Conditioned-medium proteins of leader versus follower H1299 lung cancer subpopulations

Leader and follower subpopulations of the H1299 non-small cell lung cancer line were isolated by image-guided photoconversion (SaGA) from the same parental population. In collective invasion, leaders move at the front and followers trail behind them. Both were kept for 48 h in the same serum-free defined medium, and the proteins released into the medium were compared. TGF-beta1 is secreted as a latent complex bound to LTBPs, and it induces target genes such as TGFBI and SERPINE1 (PAI-1).

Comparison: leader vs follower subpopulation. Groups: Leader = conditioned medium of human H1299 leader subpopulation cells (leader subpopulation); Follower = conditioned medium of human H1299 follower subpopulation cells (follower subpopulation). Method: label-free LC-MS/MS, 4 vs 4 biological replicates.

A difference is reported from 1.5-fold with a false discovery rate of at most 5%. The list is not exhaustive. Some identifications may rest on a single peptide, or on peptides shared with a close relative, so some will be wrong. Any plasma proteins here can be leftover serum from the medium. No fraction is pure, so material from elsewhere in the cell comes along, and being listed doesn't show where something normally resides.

Of 1546 proteins tested, 48 were higher and 89 lower in “Leader” than in “Follower”.

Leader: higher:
MMP1: 36x; HSPB1: 10x; DKK1: 8.5x; ITGA2: 5.6x; DPYSL2: 4.6x; CAPN1: 3.9x; HDLBP: 3.4x; BASP1: 3.2x; EEF1A2: 3.2x; PSMB9: 3.1x; PYGB: 2.9x; SDC1: 2.9x; HSPA1B/HSPA1A: 2.7x; MYH14: 2.7x; PDIA4: 2.6x; PFAS: 2.6x.
NDRG3: 2.5x; TMSB10: 2.5x; RPL7A: 2.5x; PFN3: 2.5x; AKR1B1: 2.5x; DSTN: 2.5x; ACAT2: 2.4x; GET3: 2.4x; RPS20: 2.3x; ALDOA: 2.2x; PTPRS: 2.2x; ATIC: 2.2x; PPP3R1: 2.2x; FAM3C: 2.2x; SFN: 2.1x; RPL13A/RPL13AP3: 2x.
CKB: 2x; ST13/ST13P4/ST13P5: 2x; GSTP1: 2x; PFN1: 1.9x; SPAG9: 1.9x; CAPZA2: 1.8x; PFKM: 1.7x; ACTR3: 1.7x; DNM1L: 1.7x; PPP2R1A: 1.6x; DPP3: 1.6x; XRCC6: 1.6x.

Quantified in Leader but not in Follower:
IGF2: 4/4 replicates; EFEMP1: 4/4 replicates; CALB2: 4/4 replicates; FBXO2: 4/4 replicates.

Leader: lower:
TGFBI: 850x; TJP1: 74x; LTBP2: 49x; SERPINE1: 46x; RIOK1: 30x; MFAP2: 27x; LTBP1: 15x; AXL: 14x; MEGF8: 11x; DSG2: 11x; CNTN1: 11x; BMP1: 11x; SERPINE2: 9.9x; PVR: 8.3x; QPCT: 6.4x; CCDC80: 6.3x; LTBP4: 6.2x; MAN2B2: 6.2x; TGFB1: 5.9x; EVA1B: 5.8x; CDH2: 5.2x; COL6A2: 5.1x.
MAN1A1: 5.1x; COL6A1: 4.4x; B4GALT1: 4.4x; LGALS3BP: 4.3x; GSN: 4.2x; ADAM17: 4.1x; IL1RAP: 4.1x; GALNT10: 3.7x; FUCA2: 3.7x; NECTIN2: 3.6x; ROBO1: 3.5x; APC: 3.5x; FSTL3: 3.3x; ANXA1: 3.3x; MARCKS: 3.2x; CPE: 3.2x; PTGR1: 3.1x; HSPG2: 3.1x; AGRN: 3x; VASP: 3x; SDF4: 2.9x; FLNC: 2.7x.
GPI: 2.7x; PLOD1: 2.7x; POLR1E: 2.6x; SQSTM1: 2.6x; PAFAH1B3: 2.6x; AHNAK2: 2.6x; MAN1B1: 2.6x; TBCB: 2.6x; APLP2: 2.6x; ACTN4: 2.5x; HNRNPUL1: 2.5x; SUPT5H: 2.4x; BLVRB: 2.4x; EFHD2: 2.4x; GOLM1: 2.4x; CLSTN1: 2.3x; TWF1: 2.2x; SDCBP: 2.2x; CTNNB1: 2.2x; UBA2: 2.1x; HSBP1: 2.1x; FXR1: 2.1x.
CRIM1: 2x; NOLC1: 2x; MANBA: 2x; PLOD3: 1.9x; HPRT1: 1.9x; GAGE5/GAGE6: 1.9x; APP: 1.9x; GEMIN7: 1.9x; LACTB2: 1.8x; TACC3: 1.7x; EHD1: 1.7x; PEA15: 1.7x; NUDT5: 1.6x; GAGE2E/GAGE12I/GAGE12G/…: 1.6x; DCTN1: 1.6x.

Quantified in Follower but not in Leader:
LAMA2: 4/4 replicates; NOTCH4: 4/4 replicates; COL12A1: 4/4 replicates; VASN: 4/4 replicates; FBN2: 4/4 replicates; NELL2: 4/4 replicates; DSC2: 4/4 replicates; TCN2: 4/4 replicates.

Medium from follower cells is richer in TGF-beta1 itself, the latent-complex binding proteins LTBP1, LTBP2 and LTBP4, and the TGF-beta-induced genes TGFBI and SERPINE1, together with several extracellular matrix proteins. Leader medium has more interstitial collagenase (MMP1), DKK1 and integrin alpha-2. Secreted proteins as a class are lower in leader medium while some cytoplasmic and ribosomal proteins are higher, so part of the difference may reflect how much each population secretes or releases from damaged cells.